== Rattus norvegicus Coronin-6 (Coro6) [Q920J3] ==

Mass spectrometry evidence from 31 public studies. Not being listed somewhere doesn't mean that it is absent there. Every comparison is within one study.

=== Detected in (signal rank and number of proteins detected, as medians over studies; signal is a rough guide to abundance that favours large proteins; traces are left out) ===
heart ventricle — no. 590 of 2100 (1 study)
plantaris muscle — no. 500 of 1100 (1 study)
cardiomyocytes — no. 1300 of 5500 (1 study)
heart — no. 1100 of 4200 (9 studies, middle half 740 to 1200)
heart left ventricle — no. 1000 of 3300 (4 studies, 850 to 1200)
skeletal muscle — no. 1100 of 2600 (2 studies, 860 to 1400)
atrial cardiomyocytes — no. 1600 of 4400 (1 study)
muscle — no. 940 of 1400 (1 study)
bone marrow mesenchymal stromal cells — no. 2400 of 7300 (1 study)
spinal cord — no. 2500 of 6200 (3 studies, 2200 to 2800)
right ventricle — no. 1800 of 3200 (2 studies, 620 to 3100)
PC12 cells — no. 2100 of 3600 (1 study)
cerebellum molecular layer — no. 2600 of 5100 (1 study)
cerebellar white matter — no. 2600 of 4900 (1 study)
hippocampus — no. 3500 of 8500 (2 studies, 2500 to 4400)
left atrium — no. 3400 of 5600 (1 study)
left ventricle — no. 3500 of 5400 (1 study)
right atrium — no. 3800 of 5700 (1 study)
frontal cortex — no. 4300 of 6700 (1 study)

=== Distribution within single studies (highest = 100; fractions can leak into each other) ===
skeletal muscle 100, heart 58, brain 25
skeletal muscle 100

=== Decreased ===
neonatal rat ventricular myocytes in culture | Tbx18 transduction vs GFP transduction | 1.8-fold (n=5)

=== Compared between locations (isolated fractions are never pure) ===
Rattus norvegicus | skeletal muscle vs liver, both fresh frozen | quantified only in muscle frozen (n=4)
Rattus norvegicus | skeletal muscle vs heart | 2.1-fold higher (n=8, technical repeats)
Rattus norvegicus | leg muscle vs kidney | quantified only in leg muscle (n=4)